GLIPR2 (GLI pathogenesis related 2) in Gallus gallus

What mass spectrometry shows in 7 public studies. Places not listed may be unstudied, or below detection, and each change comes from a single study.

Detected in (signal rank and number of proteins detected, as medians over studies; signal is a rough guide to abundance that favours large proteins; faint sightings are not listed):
embryonic fibroblasts: no. 1100 of 2300 (1 study)
chondrogenic micromass culture: no. 1700 of 5900 (1 study)
bursa of Fabricius (Gallus gallus with Reticuloendotheliosis virus): no. 2800 of 5600 (1 study)
DT40 cells: no. 3200 of 6100 (1 study)
liver: no. 3000 of 5300 (1 study)

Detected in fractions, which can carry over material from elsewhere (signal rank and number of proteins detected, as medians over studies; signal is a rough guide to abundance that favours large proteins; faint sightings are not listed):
pectoralis major muscle, sarcoplasmic reticulum: no. 220 of 1700 (1 study)

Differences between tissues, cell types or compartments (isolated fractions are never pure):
Gallus gallus embryo cells; migrasomes (collagen) vs cell body: 2.5× higher (n=3)
Gallus gallus embryo cells; migrasomes (trypsin) vs cell body: 2.3× higher (n=2)